# Short-chain and medium-chain fatty acids in feces of healthy adults

Stool samples from healthy people were analysed by gas chromatography–mass spectrometry for a small panel of volatile fatty acids. These people served as matched controls in a study of the gut microbiota in psoriasis and inflammatory arthritis. Short-chain fatty acids such as acetate, propionate and butyrate are produced mainly when gut bacteria ferment dietary fibre. Branched forms such as isobutyrate and isovalerate come from the fermentation of amino acids.

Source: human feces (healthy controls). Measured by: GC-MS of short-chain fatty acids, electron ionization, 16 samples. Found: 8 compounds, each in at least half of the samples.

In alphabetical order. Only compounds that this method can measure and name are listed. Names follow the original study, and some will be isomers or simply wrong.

Acetic acid — detected in 12 of 16
Butyric acid
Heptanoic acid
Hexanoic acid
Isobutyric acid
Isovaleric acid
Propionic acid
Valeric acid

The panel covers only eight targeted fatty acids, so the list is unranked and is not a survey of stool metabolites.